## Aggregatibacter aphrophilus rplQ – 50S ribosomal protein L17

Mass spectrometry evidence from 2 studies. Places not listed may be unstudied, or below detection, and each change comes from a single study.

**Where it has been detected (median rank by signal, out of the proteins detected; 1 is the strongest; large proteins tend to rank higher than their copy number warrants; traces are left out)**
- cultured cells [#95 of 1600 (1 study)]
- HGEK-16 gingival keratinocytes (Homo sapiens with Aggregatibacter aphrophilus with Aggregatibacter actinomycetemcomitans) [#2200 of 3300 (1 study)]

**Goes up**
- immortalized human gingival keratinocyte HGEK-16 cells; HK83 Δhcp vs wild-type HK83, both with A. actinomycetemcomitans JP2: 2.1-fold (n=6)
- immortalized human gingival keratinocyte HGEK-16 cells; HK83 Δtle5 Δglh vs wild-type HK83, both with A. actinomycetemcomitans JP2: 2.6-fold (n=6)